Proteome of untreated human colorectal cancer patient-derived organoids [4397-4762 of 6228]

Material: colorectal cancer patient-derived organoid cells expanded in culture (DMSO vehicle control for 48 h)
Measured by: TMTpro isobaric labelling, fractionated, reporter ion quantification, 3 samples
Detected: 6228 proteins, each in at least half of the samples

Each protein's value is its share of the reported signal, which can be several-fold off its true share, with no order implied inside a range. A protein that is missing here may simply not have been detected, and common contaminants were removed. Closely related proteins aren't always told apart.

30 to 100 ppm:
Gene,Protein
ADO,2-aminoethanethiol dioxygenase
B4GALT4,"Beta-1,4-galactosyltransferase 4"
C11orf68,UPF0696 protein C11orf68
C15orf40,UPF0235 protein C15orf40
CAAP1,Caspase activity and apoptosis inhibitor 1
CTDSP1,Carboxy-terminal domain RNA polymerase II polypeptide A small phosphatase 1
CTNNA2,Catenin alpha-2
CYP2J2,Cytochrome P450 2J2
FAM83G,Protein FAM83G
FUT6,4-galactosyl-N-acetylglucosaminide 3-alpha-L-fucosyltransferase FUT6
GATD1,Glutamine amidotransferase-like class 1 domain-containing protein 1
GNB1L,Guanine nucleotide-binding protein subunit beta-like protein 1
GSKIP,GSK3B-interacting protein
HINT2,Adenosine 5'-monophosphoramidase HINT2
HPS3,BLOC-2 complex member HPS3
IAH1,Isoamyl acetate-hydrolyzing esterase 1 homolog
MIOS,GATOR2 complex protein MIOS
MRPL42,Large ribosomal subunit protein mL42
MTMR1,Phosphatidylinositol-3-phosphate phosphatase MTMR1
MYD88,Myeloid differentiation primary response protein MyD88
NECTIN1,Nectin-1
NFKB2,Nuclear factor NF-kappa-B p100 subunit
OSBPL10,Oxysterol-binding protein-related protein 10
PARP2,Poly [ADP-ribose] polymerase 2
PFN2,Profilin-2
PPP4R3B,Serine/threonine-protein phosphatase 4 regulatory subunit 3B
PWP1,Periodic tryptophan protein 1 homolog
R3HDM4,R3H domain-containing protein 4
RIMOC1,RAB7A-interacting MON1-CCZ1 complex subunit 1
SDHAF2,"Succinate dehydrogenase assembly factor 2, mitochondrial"
TIGAR,"Fructose-2,6-bisphosphatase TIGAR"
TTC4,Tetratricopeptide repeat protein 4

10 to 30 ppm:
Gene,Description
ABCC10,ATP-binding cassette sub-family C member 10
ABCC3,ATP-binding cassette sub-family C member 3
ADAM9,Disintegrin and metalloproteinase domain-containing protein 9
ADCY6,Adenylate cyclase type 6
AFG2A,ATPase family gene 2 protein homolog A
AGA,N(4)-(beta-N-acetylglucosaminyl)-L-asparaginase
AGRN,Agrin
AHNAK2,Protein AHNAK2
AK6,Adenylate kinase isoenzyme 6
AKT2,RAC-beta serine/threonine-protein kinase
ALDH1L2,Mitochondrial 10-formyltetrahydrofolate dehydrogenase
AP4M1,AP-4 complex subunit mu-1
ARHGAP8,Rho GTPase-activating protein 8
ARL2BP,ADP-ribosylation factor-like protein 2-binding protein
ARMH3,Armadillo-like helical domain-containing protein 3
ARPIN,Arpin
ASAP2,"Arf-GAP with SH3 domain, ANK repeat and PH domain-containing protein 2"
ATG13,Autophagy-related protein 13
ATG5,Autophagy protein 5
ATM,Serine-protein kinase ATM
ATP10B,Phospholipid-transporting ATPase VB
ATP2B4,Plasma membrane calcium-transporting ATPase 4
BABAM1,BRISC and BRCA1-A complex member 1
BACH1,Transcription regulator protein BACH1
BCL9L,B-cell CLL/lymphoma 9-like protein
BCR,Breakpoint cluster region protein
BDH2,Dehydrogenase/reductase SDR family member 6
BEND3,BEN domain-containing protein 3
BLOC1S2,Biogenesis of lysosome-related organelles complex 1 subunit 2
BLOC1S3,Biogenesis of lysosome-related organelles complex 1 subunit 3
BOD1,Biorientation of chromosomes in cell division protein 1
BRD7,Bromodomain-containing protein 7
C1orf122,Uncharacterized protein C1orf122
CAPN15,Calpain-15
CASP7,Caspase-7
CBLC,E3 ubiquitin-protein ligase CBL-C
CCDC9,Coiled-coil domain-containing protein 9
CCDC97,Coiled-coil domain-containing protein 97
CCNB1,G2/mitotic-specific cyclin-B1
CCNK,Cyclin-K
CD151,CD151 antigen
CDC123,Translation initiation factor eIF2 assembly protein
CDIPT,CDP-diacylglycerol--inositol 3-phosphatidyltransferase
CDK4,Cyclin-dependent kinase 4
CDK7,Cyclin-dependent kinase 7
CDKN2AIPNL,CDKN2AIP N-terminal-like protein
CEBPB,CCAAT/enhancer-binding protein beta
CENPB,Major centromere autoantigen B
CGAS,Cyclic GMP-AMP synthase
CHD6,Chromodomain-helicase-DNA-binding protein 6
CIAO2A,Cytosolic iron-sulfur assembly component 2A
CKS2,Cyclin-dependent kinases regulatory subunit 2
CLASRP,CLK4-associating serine/arginine rich protein
CLCC1,Chloride channel CLIC-like protein 1
CLCN7,H(+)/Cl(-) exchange transporter 7
CLEC16A,Protein CLEC16A
CLRN3,Clarin-3
COA7,Cytochrome c oxidase assembly factor 7
COBL,Protein cordon-bleu
COQ3,"Ubiquinone biosynthesis O-methyltransferase, mitochondrial"
CREBBP,CREB-binding protein
CRTC2,CREB-regulated transcription coactivator 2
CTBP1,C-terminal-binding protein 1
CTNNAL1,Alpha-catulin
CXADR,Coxsackievirus and adenovirus receptor
CYB5R4,Cytochrome b5 reductase 4
DAPK3,Death-associated protein kinase 3
DBR1,Lariat debranching enzyme
DEF6,Differentially expressed in FDCP 6 homolog
DFFB,DNA fragmentation factor subunit beta
DGUOK,"Deoxyguanosine kinase, mitochondrial"
DHPS,Deoxyhypusine synthase
DNAJB6,DnaJ homolog subfamily B member 6
DNMBP,Dynamin-binding protein
DPH6,Diphthine--ammonia ligase
DPM3,Dolichol-phosphate mannosyltransferase subunit 3
DYNLT1,Dynein light chain Tctex-type 1
EGLN1,Egl nine homolog 1
EHMT1,Histone-lysine N-methyltransferase EHMT1
EIF1AD,Probable RNA-binding protein EIF1AD
EIF4EBP1,Eukaryotic translation initiation factor 4E-binding protein 1
EIF4EBP2,Eukaryotic translation initiation factor 4E-binding protein 2
ENSEMBL:ENSBTAP00000032840,"(Bos taurus) similar to apolipoprotein B, partial"
ERCC6,DNA excision repair protein ERCC-6
ERCC6L,DNA excision repair protein ERCC-6-like
ERGIC2,Endoplasmic reticulum-Golgi intermediate compartment protein 2
ESS2,Splicing factor ESS-2 homolog
FAM117B,Protein FAM117B
FAM177A1,Protein FAM177A1
FAM83B,Protein FAM83B
FAM98A,Protein FAM98A
FAR1,Fatty acyl-CoA reductase 1
FBXO2,F-box only protein 2
FBXW11,F-box/WD repeat-containing protein 11
FCHO2,F-BAR domain only protein 2
FLVCR1,Choline/ethanolamine transporter FLVCR1
FTL,Ferritin light chain
GALNT1,Polypeptide N-acetylgalactosaminyltransferase 1
GATA6,Transcription factor GATA-6
GATM,"Glycine amidinotransferase, mitochondrial"
GBP2,Guanylate-binding protein 2
GCAT,"2-amino-3-ketobutyrate coenzyme A ligase, mitochondrial"
GGT1,Glutathione hydrolase 1 proenzyme
GMNN,Geminin
GOLPH3,Golgi phosphoprotein 3
GPAA1,GPI-anchor transamidase component GPAA1
GPAT3,Glycerol-3-phosphate acyltransferase 3
GPR108,Protein GPR108
GPR89B,Golgi pH regulator B
GPRC5C,G-protein coupled receptor family C group 5 member C
GPX4,Phospholipid hydroperoxide glutathione peroxidase GPX4
GTF2H1,General transcription factor IIH subunit 1
GTF2H4,General transcription factor IIH subunit 4
GTF2IRD1,General transcription factor II-I repeat domain-containing protein 1
GTPBP2,GTP-binding protein 2
GTPBP8,GTP-binding protein 8
HABP4,Intracellular hyaluronan-binding protein 4
HAUS5,HAUS augmin-like complex subunit 5
HDAC3,Histone deacetylase 3
HDHD2,Haloacid dehalogenase-like hydrolase domain-containing protein 2
HEMK2,Methyltransferase HEMK2
HLA-C,"HLA class I histocompatibility antigen, C alpha chain"
HMGCR,3-hydroxy-3-methylglutaryl-coenzyme A reductase
HNF1A,Hepatocyte nuclear factor 1-alpha
HSD17B8,(3R)-3-hydroxyacyl-CoA dehydrogenase
HSF1,Heat shock factor protein 1
HSPA13,Heat shock 70 kDa protein 13
IMPA2,Inositol monophosphatase 2
IMPACT,Protein IMPACT
INTS14,Integrator complex subunit 14
INTS4,Integrator complex subunit 4
IQSEC1,IQ motif and SEC7 domain-containing protein 1
IREB2,Iron-responsive element-binding protein 2
IRF2,Interferon regulatory factor 2
IRF2BPL,Probable E3 ubiquitin-protein ligase IRF2BPL
ISCA1,"Iron-sulfur cluster assembly 1 homolog, mitochondrial"
ITGA3,Integrin alpha-3
ITPKC,Inositol-trisphosphate 3-kinase C
JAG1,Protein jagged-1
JUND,Transcription factor JunD
KCTD12,BTB/POZ domain-containing protein KCTD12
KIAA2013,Uncharacterized protein KIAA2013
KRAS,GTPase KRas
KTI12,Protein KTI12 homolog
KXD1,KxDL motif-containing protein 1
LGALS8,Galectin-8
LIMK2,LIM domain kinase 2
LRCH3,DISP complex protein LRCH3
LRRC8D,Volume-regulated anion channel subunit LRRC8D
LRWD1,Leucine-rich repeat and WD repeat-containing protein 1
LSM8,U6 snRNA-associated Sm-like protein LSm8
MACO1,Macoilin
MADD,MAP kinase-activating death domain protein
MBLAC2,Acyl-coenzyme A thioesterase MBLAC2
MED18,Mediator of RNA polymerase II transcription subunit 18
MED22,Mediator of RNA polymerase II transcription subunit 22
METTL1,tRNA (guanine-N(7)-)-methyltransferase
MGAT2,"Alpha-1,6-mannosyl-glycoprotein 2-beta-N-acetylglucosaminyltransferase"
MINK1,Misshapen-like kinase 1
MMTAG2,Multiple myeloma tumor-associated protein 2
MORC3,MORC family CW-type zinc finger protein 3
MPZL1,Myelin protein zero-like protein 1
MRPL10,Large ribosomal subunit protein uL10m
MRPL35,Large ribosomal subunit protein bL35m
MRPL54,Large ribosomal subunit protein mL54
MRPS11,Small ribosomal subunit protein uS11m
MRPS24,Small ribosomal subunit protein uS3m
MSMO1,Methylsterol monooxygenase 1
MTARC1,Mitochondrial amidoxime-reducing component 1
MTMR14,"Phosphatidylinositol-3,5-bisphosphate 3-phosphatase MTMR14"
MYO10,Unconventional myosin-X
NAGLU,Alpha-N-acetylglucosaminidase
NCDN,Neurochondrin
NDC80,Kinetochore protein NDC80 homolog
NDUFAF3,NADH dehydrogenase [ubiquinone] 1 alpha subcomplex assembly factor 3
NHEJ1,Non-homologous end-joining factor 1
NINJ1,Ninjurin-1
NIT1,Deaminated glutathione amidase
NR2C2,Nuclear receptor subfamily 2 group C member 2
NSA2,Ribosome biogenesis protein NSA2 homolog
NT5DC3,5'-nucleotidase domain-containing protein 3
NTHL1,Endonuclease III-like protein 1
NUDT1,Oxidized purine nucleoside triphosphate hydrolase
NUDT12,NAD-capped RNA hydrolase NUDT12
NUDT15,Nucleotide triphosphate diphosphatase NUDT15
NUF2,Kinetochore protein Nuf2
OGFOD2,2-oxoglutarate and iron-dependent oxygenase domain-containing protein 2
OGFR,Opioid growth factor receptor
ORC3,Origin recognition complex subunit 3
ORMDL1,ORM1-like protein 1
PAG1,Phosphoprotein associated with glycosphingolipid-enriched microdomains 1
PAM,Peptidyl-glycine alpha-amidating monooxygenase
PANX1,Pannexin-1
PCNT,Pericentrin
PCSK1,Neuroendocrine convertase 1
PCSK9,Proprotein convertase subtilisin/kexin type 9
PDK3,"[Pyruvate dehydrogenase (acetyl-transferring)] kinase isozyme 3, mitochondrial"
PDXP,Chronophin
PEX11B,Peroxisomal membrane protein 11B
PIBF1,Progesterone-induced-blocking factor 1
PIGK,GPI-anchor transamidase
PIK3R2,Phosphatidylinositol 3-kinase regulatory subunit beta
PLA2G15,Lysosomal phospholipase A and acyltransferase
PLGRKT,Plasminogen receptor (KT)
PNPLA2,Patatin-like phospholipase domain-containing protein 2
PNPLA4,Patatin-like phospholipase domain-containing protein 4
POGLUT3,Protein O-glucosyltransferase 3
POLD2,DNA polymerase delta subunit 2
POLR3E,DNA-directed RNA polymerase III subunit RPC5
PON3,Serum paraoxonase/lactonase 3
PPIC,Peptidyl-prolyl cis-trans isomerase C
PPM1F,Protein phosphatase 1F
PPP1R12C,Protein phosphatase 1 regulatory subunit 12C
PRODH,"Proline dehydrogenase 1, mitochondrial"
PROM1,Prominin-1
PRRC2B,Protein PRRC2B
PRTFDC1,Phosphoribosyltransferase domain-containing protein 1
PSMB10,Proteasome subunit beta type-10
PSMG3,Proteasome assembly chaperone 3
PTPRA,Receptor-type tyrosine-protein phosphatase alpha
PTPRE,Receptor-type tyrosine-protein phosphatase epsilon
PXK,PX domain-containing protein kinase-like protein
PYROXD1,Pyridine nucleotide-disulfide oxidoreductase domain-containing protein 1
RAD51AP1,RAD51-associated protein 1
RALGAPA2,Ral GTPase-activating protein subunit alpha-2
RANBP6,Ran-binding protein 6
RBCK1,RanBP-type and C3HC4-type zinc finger-containing protein 1
RBSN,Rabenosyn-5
REG4,Regenerating islet-derived protein 4
REL,Proto-oncogene c-Rel
RELCH,RAB11-binding protein RELCH
RHOA,Transforming protein RhoA
RING1,E3 ubiquitin-protein ligase RING1
RIOK1,Serine/threonine-protein kinase RIO1
RNF114,E3 ubiquitin-protein ligase RNF114
RNF13,E3 ubiquitin-protein ligase RNF13
RNF220,E3 ubiquitin-protein ligase RNF220
RNF31,E3 ubiquitin-protein ligase RNF31
RPP40,Ribonuclease P protein subunit p40
RPS4Y1,"Small ribosomal subunit protein eS4, Y isoform 1"
RPUSD3,Mitochondrial mRNA pseudouridine synthase RPUSD3
RRAGA,Ras-related GTP-binding protein A
RRAGC,Ras-related GTP-binding protein C
RRAS2,Ras-related protein R-Ras2
RREB1,Ras-responsive element-binding protein 1
RRP36,Ribosomal RNA processing protein 36 homolog
RRP9,U3 small nucleolar RNA-interacting protein 2
SCAMP1,Secretory carrier-associated membrane protein 1
SCAMP2,Secretory carrier-associated membrane protein 2
SCFD2,Sec1 family domain-containing protein 2
SDCBP,Syntenin-1
SDE2,Splicing regulator SDE2
SELENOO,"Protein adenylyltransferase SelO, mitochondrial"
SELENOS,Selenoprotein S
SERPINB9,Serpin B9
SIRT5,"NAD-dependent protein deacylase sirtuin-5, mitochondrial"
SLC17A5,Sialin
SLC25A15,Mitochondrial ornithine transporter 1
SMAP2,Stromal membrane-associated protein 2
SMYD5,Protein-lysine N-trimethyltransferase SMYD5
SNIP1,Smad nuclear-interacting protein 1
SNRNP27,U4/U6.U5 small nuclear ribonucleoprotein 27 kDa protein
SNX12,Sorting nexin-12
SNX14,Sorting nexin-14
SNX3,Sorting nexin-3
SNX30,Sorting nexin-30
SNX8,Sorting nexin-8
SOAT1,Sterol O-acyltransferase 1
SORBS2,Sorbin and SH3 domain-containing protein 2
SSR3,Translocon-associated protein subunit gamma
STAT2,Signal transducer and activator of transcription 2
STBD1,Starch-binding domain-containing protein 1
STOM,Stomatin
SUDS3,Sin3 histone deacetylase corepressor complex component SDS3
SULT1A1,Sulfotransferase 1A1
SUN1,SUN domain-containing protein 1
TAF6,Transcription initiation factor TFIID subunit 6
TAF6L,TAF6-like RNA polymerase II p300/CBP-associated factor-associated factor 65 kDa subunit 6L
TAF9B,Transcription initiation factor TFIID subunit 9B
TAPBP,Tapasin
TBC1D17,TBC1 domain family member 17
TBC1D8B,TBC1 domain family member 8B
THAP12,52 kDa repressor of the inhibitor of the protein kinase
THEM4,Acyl-coenzyme A thioesterase THEM4
TIMM23B,Mitochondrial import inner membrane translocase subunit Tim23B
TMEM165,Putative divalent cation/proton antiporter TMEM165
TMEM30A,Cell cycle control protein 50A
TMPRSS4,Transmembrane protease serine 4
TMUB1,Transmembrane and ubiquitin-like domain-containing protein 1
TOR4A,Torsin-4A
TP53I3,Quinone oxidoreductase PIG3
TRABD,TraB domain-containing protein
TRAF3IP1,TRAF3-interacting protein 1
TRIM38,E3 ubiquitin-protein ligase TRIM38
TRMT1,tRNA (guanine(26)-N(2))-dimethyltransferase
TRUB2,"Pseudouridylate synthase TRUB2, mitochondrial"
TSC22D4,TSC22 domain family protein 4
TSEN34,tRNA-splicing endonuclease subunit Sen34
TTC9C,Tetratricopeptide repeat protein 9C
TWNK,Twinkle mtDNA helicase
TXNL4B,Thioredoxin-like protein 4B
TXNRD2,"Thioredoxin reductase 2, mitochondrial"
TYW1,S-adenosyl-L-methionine-dependent tRNA 4-demethylwyosine synthase TYW1
UAP1L1,UDP-N-acetylhexosamine pyrophosphorylase-like protein 1
UBE2D1,Ubiquitin-conjugating enzyme E2 D1
UBE2F,NEDD8-conjugating enzyme UBE2F
UBE2J1,Ubiquitin-conjugating enzyme E2 J1
UBE2T,Ubiquitin-conjugating enzyme E2 T
UBN2,Ubinuclein-2
UBQLN2,Ubiquilin-2
UBR3,E3 ubiquitin-protein ligase UBR3
UBXN6,UBX domain-containing protein 6
UEVLD,Ubiquitin-conjugating enzyme E2 variant 3
UPF3A,Regulator of nonsense transcripts 3A
UQCRH,"Cytochrome b-c1 complex subunit 6, mitochondrial"
VPS37B,Vacuolar protein sorting-associated protein 37B
VPS72,Vacuolar protein sorting-associated protein 72 homolog
WWP2,NEDD4-like E3 ubiquitin-protein ligase WWP2
YIPF5,Protein YIPF5
ZBTB33,Transcriptional regulator Kaiso
ZBTB7A,Zinc finger and BTB domain-containing protein 7A
ZC3H13,Zinc finger CCCH domain-containing protein 13
ZC3H7B,Zinc finger CCCH domain-containing protein 7B
ZCCHC3,Zinc finger CCHC domain-containing protein 3
ZCCHC9,Zinc finger CCHC domain-containing protein 9
ZFPL1,Zinc finger protein-like 1
ZFYVE16,Zinc finger FYVE domain-containing protein 16
ZKSCAN1,Zinc finger protein with KRAB and SCAN domains 1
ZMAT2,Zinc finger matrin-type protein 2
ZNF280C,Zinc finger protein 280C
ZNF281,Zinc finger protein 281
ZNF451,E3 SUMO-protein ligase ZNF451
ZNF830,Zinc finger protein 830
ZNHIT2,Zinc finger HIT domain-containing protein 2